# Nef-deleted versus wild-type HIV-1 infection of human CD4+ T cells, vehicle-treated

Human CD4+ T cells were infected in vitro with either wild-type HIV-1 or a mutant lacking the nef gene, and cultured with DMSO vehicle. Nef is an HIV accessory protein that, among other roles, removes MHC class I from the surface of infected cells, helping them escape cytotoxic T cells, and it also boosts viral infectivity.

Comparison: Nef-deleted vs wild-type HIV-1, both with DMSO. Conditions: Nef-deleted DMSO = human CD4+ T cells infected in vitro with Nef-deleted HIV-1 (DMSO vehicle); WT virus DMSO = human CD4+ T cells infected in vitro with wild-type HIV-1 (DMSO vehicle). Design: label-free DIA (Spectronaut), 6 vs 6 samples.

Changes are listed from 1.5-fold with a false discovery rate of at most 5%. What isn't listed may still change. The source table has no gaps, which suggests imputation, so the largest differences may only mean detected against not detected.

Of 4932 proteins tested, none was higher and 1 lower in “Nef-deleted DMSO” than in “WT virus DMSO”.

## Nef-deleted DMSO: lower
* gag (Gag polyprotein) [Q72497]	2.3×, q=0.03

The viral Gag polyprotein is lower with the Nef-deleted virus. This most likely reflects less viral protein in the culture, for example fewer infected cells, since Nef enhances spread.